Sus scrofa ASNA1 HGNC Symbol (ASNA1)

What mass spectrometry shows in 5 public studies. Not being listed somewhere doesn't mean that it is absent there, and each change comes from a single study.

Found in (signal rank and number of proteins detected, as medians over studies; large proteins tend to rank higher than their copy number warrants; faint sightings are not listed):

- pituitary gland	#490 of 6400 (1 study)
- artery	#710 of 2100 (1 study)
- peripheral blood mononuclear cells	#1000 of 2800 (1 study)
- ileum	#1200 of 3300 (1 study)
- granulosa cells	#1400 of 4300 (1 study)
- jejunum	#1700 of 3500 (1 study)
- stomach fundus	#1400 of 2400 (1 study)
- cecum	#2200 of 3500 (1 study)
- proximal colon	#2200 of 3500 (1 study)